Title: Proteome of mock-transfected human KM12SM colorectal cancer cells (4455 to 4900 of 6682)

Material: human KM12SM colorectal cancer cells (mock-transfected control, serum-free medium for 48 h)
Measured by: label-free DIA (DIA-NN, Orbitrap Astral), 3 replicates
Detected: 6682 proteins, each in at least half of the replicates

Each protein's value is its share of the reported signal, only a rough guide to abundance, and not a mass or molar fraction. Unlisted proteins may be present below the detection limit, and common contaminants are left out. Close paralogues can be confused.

4455. BCAS2  17 ppm
4456. CBX2  17 ppm
4457. FIGNL1  17 ppm
4458. PDCD2L  17 ppm
4459. WDR73  17 ppm
4460. TNFAIP8  17 ppm
4461. UTP23  17 ppm
4462. ZC3HC1  17 ppm
4463. SERINC3  17 ppm
4464. PHF8  17 ppm
4465. LRWD1  17 ppm
4466. ANAPC5  17 ppm
4467. ZWINT  17 ppm
4468. SLC39A6  17 ppm
4469. RRM2B  17 ppm
4470. CCDC88A  17 ppm
4471. CRYZL1  17 ppm
4472. NRP1  17 ppm
4473. ARHGAP4  17 ppm
4474. CFL2  17 ppm
4475. NRBF2  17 ppm
4476. SMG8  17 ppm
4477. H6PD  17 ppm
4478. RIN1  17 ppm
4479. SMG1  17 ppm
4480. CCDC77  17 ppm
4481. COPS8  17 ppm
4482. FMNL2  17 ppm
4483. ECD  17 ppm
4484. HDHD2  17 ppm
4485. ZNF687  17 ppm
4486. MAPKAPK5  17 ppm
4487. AFG2B  17 ppm
4488. PEA15  17 ppm, found in 2 of 3
4489. QSOX1  17 ppm
4490. MRGBP  17 ppm
4491. GUF1  17 ppm
4492. SNX30  17 ppm
4493. AFAP1L2  16 ppm, found in 2 of 3
4494. MYO10  16 ppm
4495. CDK8  16 ppm
4496. TNFAIP1  16 ppm
4497. FAM120B  16 ppm
4498. TMCO4  16 ppm, found in 2 of 3
4499. TARBP2  16 ppm
4500. TMEM59  16 ppm
4501. CEP131  16 ppm
4502. RAB3A  16 ppm
4503. TMEM185B  16 ppm
4504. NSMCE2  16 ppm
4505. ERBB3  16 ppm
4506. CAPN7  16 ppm
4507. CDK17  16 ppm
4508. NEDD4  16 ppm
4509. CLPTM1L  16 ppm
4510. NFYA  16 ppm
4511. PANK2  16 ppm
4512. CAMKK2  16 ppm
4513. PTPRE  16 ppm
4514. RTF2  16 ppm
4515. STK11IP  16 ppm
4516. ANAPC10  16 ppm
4517. DAXX  16 ppm
4518. DTL  16 ppm
4519. E2F4  16 ppm
4520. POLR3G  16 ppm
4521. HPSE  16 ppm
4522. ASAP1  16 ppm
4523. HSPG2  16 ppm
4524. INTS6  16 ppm
4525. HOMER1  16 ppm
4526. ANKS1A  16 ppm
4527. PAXX  16 ppm
4528. CLMN  16 ppm
4529. MELK  16 ppm
4530. METTL1  16 ppm
4531. PTER  16 ppm
4532. GALNT5  16 ppm
4533. PTDSS1  16 ppm
4534. SLC25A29  16 ppm
4535. INTS2  16 ppm
4536. NANP  16 ppm
4537. PRAG1  16 ppm
4538. POMK  16 ppm
4539. JPT1  16 ppm
4540. BPTF  16 ppm
4541. RGS10  16 ppm
4542. TTF1  16 ppm
4543. SOS1  16 ppm
4544. POLR3H  16 ppm
4545. CARMIL2  16 ppm
4546. ZNF740  16 ppm
4547. MITD1  16 ppm
4548. TSPYL2  16 ppm
4549. FADS2  16 ppm
4550. HECTD4  16 ppm
4551. TADA3  16 ppm
4552. SETD1A  16 ppm
4553. HPS6  16 ppm
4554. KNL1  16 ppm
4555. ARIH2  16 ppm
4556. MAU2  16 ppm
4557. SATB2  16 ppm
4558. RALA  16 ppm
4559. MTHFSD  16 ppm
4560. PPP3CB  16 ppm
4561. MIEF1  16 ppm
4562. PRKD2  16 ppm
4563. GDPGP1  16 ppm
4564. TP53I11  16 ppm
4565. WASHC3  16 ppm
4566. MAP4K4  16 ppm
4567. APOE  16 ppm
4568. EHBP1L1  16 ppm
4569. NDUFB1  16 ppm
4570. MAPRE3  16 ppm
4571. DAGLB  16 ppm
4572. RNF31  16 ppm
4573. PRPF39  16 ppm
4574. PHC3  16 ppm
4575. PAN3  16 ppm
4576. CBX5  16 ppm
4577. PANK4  16 ppm
4578. MAFG  16 ppm
4579. ASF1B  16 ppm
4580. CELF2  16 ppm
4581. ABI2  16 ppm
4582. ARRB1  16 ppm
4583. SMAD2  16 ppm
4584. OPTN  16 ppm
4585. EPN2  16 ppm
4586. ARID4A  16 ppm
4587. SHCBP1  16 ppm
4588. MYO9B  16 ppm
4589. KHDC4  16 ppm
4590. SACS  16 ppm
4591. CAAP1  16 ppm
4592. NCK2  16 ppm
4593. RRP36  16 ppm
4594. ASDURF  16 ppm
4595. TAOK2  16 ppm
4596. NAB2  16 ppm
4597. EPB41L4B  16 ppm
4598. ZNF24  16 ppm
4599. ZZEF1  16 ppm
4600. CDC42BPG  15 ppm
4601. FAM98C  15 ppm
4602. NR2C2AP  15 ppm
4603. EHMT2  15 ppm
4604. C1orf198  15 ppm
4605. ULBP3  15 ppm
4606. NMT2  15 ppm
4607. RANBP10  15 ppm
4608. PLA2G15  15 ppm
4609. NXT1  15 ppm
4610. CDK12  15 ppm
4611. NTHL1  15 ppm
4612. ATP11C  15 ppm
4613. MTFR1  15 ppm
4614. POLR2E  15 ppm
4615. TMEM167B  15 ppm
4616. MED27  15 ppm
4617. MSTO1  15 ppm
4618. COMMD7  15 ppm
4619. MED4  15 ppm
4620. ERLEC1  15 ppm
4621. DOP1B  15 ppm
4622. RABEP2  15 ppm
4623. ABT1  15 ppm
4624. ARHGEF18  15 ppm
4625. UAP1L1  15 ppm
4626. NDUFS6  15 ppm
4627. LAMA5  15 ppm
4628. UQCC3  15 ppm
4629. TEKT5  15 ppm
4630. TICRR  15 ppm
4631. STX2  15 ppm
4632. UFSP2  15 ppm
4633. TIPIN  15 ppm
4634. NELFE  15 ppm
4635. BCR  15 ppm
4636. DHX40  15 ppm
4637. PRXL2A  15 ppm
4638. IAH1  15 ppm
4639. SENP1  15 ppm
4640. EMSY  15 ppm
4641. TNC  15 ppm
4642. GBA2  15 ppm
4643. PTPRJ  15 ppm
4644. NDC80  15 ppm
4645. HSD17B7  15 ppm
4646. RAB43  15 ppm
4647. DES  15 ppm
4648. FAT1  15 ppm
4649. ZNF511  15 ppm
4650. ZFYVE16  15 ppm
4651. CHCHD1  15 ppm
4652. SLCO4A1  15 ppm
4653. SLC35B1  15 ppm
4654. OPLAH  15 ppm
4655. LAMB3  15 ppm
4656. RBM15B  15 ppm
4657. STRIP1  15 ppm
4658. ANKRD16  15 ppm
4659. RIMOC1  15 ppm
4660. OXR1  15 ppm
4661. SNRPF  15 ppm
4662. ALDH1L2  15 ppm
4663. MMGT1  15 ppm
4664. NT5DC2  15 ppm
4665. GDE1  15 ppm
4666. INPPL1  15 ppm
4667. TRAPPC11  15 ppm
4668. RIC8B  15 ppm
4669. RNF113A  15 ppm
4670. TAP1  15 ppm
4671. DDR1  15 ppm
4672. SLC27A1  15 ppm
4673. RPTOR  15 ppm
4674. MPP3  15 ppm, found in 2 of 3
4675. CEP170B  15 ppm
4676. ARRDC1  15 ppm
4677. PDF  15 ppm
4678. WIZ  15 ppm
4679. HDAC5  15 ppm
4680. STAM2  15 ppm
4681. STX3  15 ppm
4682. NFRKB  15 ppm
4683. POLG  15 ppm
4684. ELMO2  15 ppm
4685. TPRG1L  15 ppm
4686. FNBP1  15 ppm
4687. PSD3  15 ppm
4688. TTK  15 ppm
4689. ASPSCR1  15 ppm
4690. VTI1B  15 ppm
4691. NFKBIB  15 ppm
4692. RRAS  15 ppm
4693. GALT  15 ppm
4694. CDH3  15 ppm
4695. CXADR  15 ppm
4696. GATAD2B  15 ppm
4697. SPOUT1  15 ppm
4698. MLH1  15 ppm, found in 2 of 3
4699. INTS10  15 ppm
4700. PDSS1  15 ppm
4701. FHIP2A  15 ppm
4702. FAM32A  15 ppm
4703. CA12  15 ppm
4704. SKIC3  15 ppm
4705. MRPS11  15 ppm
4706. RAVER2  15 ppm
4707. CTU1  15 ppm
4708. CZIB  15 ppm
4709. NDE1  15 ppm
4710. ABCB10  15 ppm
4711. CNOT6L  15 ppm
4712. TASOR2  15 ppm
4713. LSM14A  15 ppm
4714. OTC  15 ppm, found in 2 of 3
4715. SNF8  15 ppm
4716. GDPD1  15 ppm
4717. LAMTOR1  15 ppm
4718. RAD51AP1  15 ppm
4719. HABP4  15 ppm
4720. SOAT1  15 ppm
4721. ESCO1  15 ppm
4722. CENATAC  15 ppm
4723. TOM1L2  15 ppm
4724. RAPH1  15 ppm
4725. ATF1  15 ppm
4726. IFT27  15 ppm
4727. ITPRIP  15 ppm
4728. UHRF2  15 ppm
4729. LRRC8D  15 ppm
4730. RDH10  15 ppm
4731. ELF3  14 ppm
4732. PRPSAP1  14 ppm
4733. RBIS  14 ppm
4734. EYA3  14 ppm
4735. CHAF1A  14 ppm
4736. RBFA  14 ppm
4737. ARHGAP39  14 ppm
4738. CTDSPL2  14 ppm
4739. PAIP2  14 ppm
4740. SNX8  14 ppm
4741. GLB1L2  14 ppm
4742. PTMA  14 ppm
4743. JOSD1  14 ppm
4744. MCUB  14 ppm
4745. EPS8L3  14 ppm
4746. POMGNT2  14 ppm
4747. SNRNP27  14 ppm
4748. KIAA0319L  14 ppm
4749. EIF2AK4  14 ppm
4750. FIG4  14 ppm
4751. PEX5  14 ppm
4752. PAAT  14 ppm, found in 2 of 3
4753. TLK1  14 ppm
4754. NHSL1  14 ppm
4755. TEFM  14 ppm
4756. HINT3  14 ppm
4757. IMPACT  14 ppm
4758. RAD18  14 ppm
4759. KDM2A  14 ppm
4760. B3GALT6  14 ppm
4761. SLC35E1  14 ppm
4762. ISY1  14 ppm
4763. ANKRD27  14 ppm
4764. CPTP  14 ppm
4765. BOD1L1  14 ppm
4766. MGAT4B  14 ppm
4767. TYW5  14 ppm
4768. TUT4  14 ppm
4769. CWC27  14 ppm
4770. PRMT7  14 ppm
4771. ZMYM2  14 ppm
4772. CDC42EP1  14 ppm
4773. TMEM201  14 ppm
4774. SMARCD1  14 ppm
4775. ESCO2  14 ppm
4776. POFUT2  14 ppm
4777. ARHGAP8  14 ppm
4778. CASKIN2  14 ppm
4779. POLE  14 ppm
4780. ZC3H4  14 ppm
4781. SAMD4B  14 ppm
4782. ZMYM4  14 ppm
4783. MED30  14 ppm
4784. SPRYD3  14 ppm, found in 2 of 3
4785. AMACR  14 ppm
4786. RBFOX2  14 ppm
4787. BARD1  14 ppm
4788. ABHD16A  14 ppm
4789. TSEN54  14 ppm
4790. TMEM177  14 ppm
4791. Q6ZSR9, Uncharacterized protein FLJ45252  14 ppm
4792. USF2  14 ppm
4793. DDX19B  14 ppm
4794. YIPF1  14 ppm
4795. TRIT1  14 ppm
4796. PRUNE1  14 ppm
4797. TOPBP1  14 ppm
4798. PHLDA2  14 ppm
4799. TRMT61B  14 ppm
4800. R3HCC1  14 ppm
4801. UBTD1  14 ppm
4802. PEAK1  14 ppm, found in 2 of 3
4803. SEPTIN6  14 ppm
4804. WEE1  14 ppm
4805. RMI1  14 ppm
4806. TRADD  14 ppm
4807. RANBP9  14 ppm
4808. ARHGAP21  14 ppm
4809. PTAR1  14 ppm
4810. MIER1  14 ppm
4811. ZNF346  14 ppm
4812. PSRC1  14 ppm
4813. TGFB1  14 ppm
4814. ZHX2  14 ppm
4815. HIRIP3  14 ppm
4816. STAMBPL1  14 ppm
4817. PBXIP1  14 ppm
4818. PTPRZ1  14 ppm
4819. PCSK9  14 ppm
4820. AFF4  14 ppm
4821. KNOP1  14 ppm
4822. INO80C  14 ppm
4823. PRPF18  14 ppm
4824. AGO1  14 ppm
4825. ATP11A  14 ppm
4826. MPHOSPH10  14 ppm
4827. ACTR3B  14 ppm
4828. LGALS8  14 ppm
4829. FAM118B  14 ppm
4830. TYMS  14 ppm
4831. TINAGL1  14 ppm
4832. ETV6  14 ppm
4833. CENPS  14 ppm
4834. CLSPN  14 ppm
4835. TMC4  14 ppm
4836. RFX5  14 ppm
4837. C1orf52  14 ppm
4838. STX6  14 ppm
4839. TRPS1  14 ppm
4840. ALG9  14 ppm
4841. RAF1  14 ppm
4842. PHF12  14 ppm
4843. ANO1  14 ppm
4844. RBM45  14 ppm
4845. MELTF  14 ppm
4846. CHD2  14 ppm
4847. METTL9  14 ppm
4848. GPAT3  14 ppm
4849. CCDC97  14 ppm
4850. KLHL9  14 ppm
4851. TIMM17B  13 ppm
4852. RBCK1  13 ppm
4853. TGIF1  13 ppm
4854. SNIP1  13 ppm
4855. MLLT1  13 ppm
4856. PRXL2B  13 ppm
4857. LSM2  13 ppm
4858. COX16  13 ppm
4859. TOP3B  13 ppm
4860. N4BP1  13 ppm
4861. PLEKHA7  13 ppm
4862. TAF1  13 ppm
4863. PTPN9  13 ppm
4864. CBX4  13 ppm
4865. MYO19  13 ppm
4866. CHM  13 ppm
4867. CDCA2  13 ppm
4868. AHCYL2  13 ppm
4869. MTFMT  13 ppm
4870. ARHGEF11  13 ppm
4871. CDC42EP4  13 ppm
4872. MBLAC2  13 ppm
4873. ACSS2  13 ppm
4874. ICA1  13 ppm
4875. MYO5B  13 ppm
4876. TCEA3  13 ppm
4877. HJURP  13 ppm
4878. B3GNT3  13 ppm
4879. PLAUR  13 ppm
4880. SIL1  13 ppm
4881. USE1  13 ppm
4882. CNNM3  13 ppm
4883. PEX16  13 ppm
4884. TDP2  13 ppm
4885. USP28  13 ppm
4886. TENT2  13 ppm
4887. FRG1  13 ppm
4888. UIMC1  13 ppm
4889. RABGAP1L  13 ppm
4890. SLC35F2  13 ppm
4891. TPRN  13 ppm
4892. MAPK9  13 ppm
4893. MTMR6  13 ppm
4894. NEPRO  13 ppm
4895. POGK  13 ppm
4896. CYP20A1  13 ppm
4897. MEAK7  13 ppm
4898. SPRY4  13 ppm
4899. TIMP1  13 ppm
4900. SNX15  13 ppm